Saccharomyces cerevisiae Filament protein FIN1 (FIN1)

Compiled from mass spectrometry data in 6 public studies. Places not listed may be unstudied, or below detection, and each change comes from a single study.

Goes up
- wild-type Saccharomyces cerevisiae cells grown in SCD medium; tunicamycin (4 h) vs untreated: 1.6x (n=4)
- W303 Saccharomyces cerevisiae cells synchronized in G1 with alpha factor and released; nocodazole mitotic arrest (90 min) vs early S-phase (30 min) after release from G1: 1.8x (n=3)
- exponentially growing Saccharomyces cerevisiae W303 cells in YEPD medium at 25 °C; ubc4 deletion vs wild type: 1.6x (n=3)

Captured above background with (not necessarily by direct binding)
- pull-downs from Saccharomyces cerevisiae cell lysates; microcystin-LR beads (rapamycin-treated cells) vs empty beads: 4.8x (n=3)
- pull-downs from Saccharomyces cerevisiae cell lysates; microcystin-LR beads (exponentially growing cells) vs empty beads: 7.7x (n=3)

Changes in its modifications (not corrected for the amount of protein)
- S124 phosphorylation (Q03898): Saccharomyces cerevisiae wild-type cells grown in synthetic dextrose complete medium; nitrogen starvation vs exponential growth, wild type: 1.9x lower (n=6)
- S134 phosphorylation (Q03898): W303 Saccharomyces cerevisiae cells synchronized in G1 with alpha factor and released; nocodazole mitotic arrest (90 min) vs early S-phase (30 min) after release from G1: 1.5x higher (n=3)
- S134 phosphorylation (Q03898): Saccharomyces cerevisiae wild-type cells grown in synthetic dextrose complete medium; nitrogen starvation vs exponential growth, wild type: 1.5x lower (n=6)
- S148 phosphorylation (Q03898): W303 Saccharomyces cerevisiae cells synchronized in G1 with alpha factor and released; nocodazole mitotic arrest (90 min) vs early S-phase (30 min) after release from G1: 1.8x higher (n=3)
- S36 phosphorylation (Q03898): W303 Saccharomyces cerevisiae cells synchronized in G1 with alpha factor and released; nocodazole mitotic arrest (90 min) vs early S-phase (30 min) after release from G1: 2.4x higher (n=3)
- S54 phosphorylation (Q03898): Saccharomyces cerevisiae BY4741 cells; starvation vs exponential growth: 45x lower (n=2)
- S88 phosphorylation (Q03898): W303 Saccharomyces cerevisiae cells synchronized in G1 with alpha factor and released; nocodazole mitotic arrest (90 min) vs early S-phase (30 min) after release from G1: 2.5x higher (n=3)
- S88 phosphorylation (Q03898): Saccharomyces cerevisiae BY4741 cells; starvation vs exponential growth: quantified only in Exponential (n=2)
- T68 phosphorylation (Q03898): W303 Saccharomyces cerevisiae cells synchronized in G1 with alpha factor and released; nocodazole mitotic arrest (90 min) vs early S-phase (30 min) after release from G1: 2.3x higher (n=3)
- T68 phosphorylation (Q03898): Saccharomyces cerevisiae wild-type cells grown in synthetic dextrose complete medium; nitrogen starvation vs exponential growth, wild type: 2.5x lower (n=6)
- T68 phosphorylation (Q03898): Saccharomyces cerevisiae BY4741 cells; starvation vs exponential growth: quantified only in Exponential (n=2)